== Oxylipins in the colon of wild-type female mice on a low-fat diet ==

Whole colons from female wild-type (Pla2g10+/+) mice fed a low-fat diet for 24 weeks were rinsed, frozen and extracted. Fatty acid oxygenated metabolites (oxylipins) were then measured by targeted LC-MS/MS in negative ion mode. These molecules are made from arachidonic, linoleic, eicosapentaenoic and docosahexaenoic acids by cyclooxygenases, lipoxygenases and cytochrome P450 enzymes.

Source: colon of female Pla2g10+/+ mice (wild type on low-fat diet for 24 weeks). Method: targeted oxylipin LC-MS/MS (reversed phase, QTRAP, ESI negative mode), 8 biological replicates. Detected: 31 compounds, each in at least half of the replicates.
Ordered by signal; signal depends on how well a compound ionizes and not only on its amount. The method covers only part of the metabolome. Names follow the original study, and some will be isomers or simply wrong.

metabolite,found_in
PGE2,8/8
13-HODE,8/8
9-HODE,8/8
11-HETE,8/8
6-keto-PGF1a,8/8
"12,13-DiHOME",8/8
12-HETE,8/8
PGD2,8/8
12-HHTrE,8/8
PGF2a,8/8
TXB2,8/8
"17,18-DiHETE",8/8
"11,12-DHET",8/8
15-HETE,8/8
14-HDoHE,8/8
"10,17-DiHDoHE",8/8
16-HDoHE,8/8
PD1,8/8
"19,20-DiHDPA",8/8
21-HDoHE,8/8
15-HEPE,7/8
20-HDoHE,8/8
17-HDoHE,8/8
12-HEPE,8/8
"14,15-DHET",8/8
18-HEPE,8/8
4-HDoHE,8/8
5-HEPE,8/8
13-HDoHE,8/8
22-HDoHE,8/8
"15-Deoxy-delta12,14-prostaglandin J2",8/8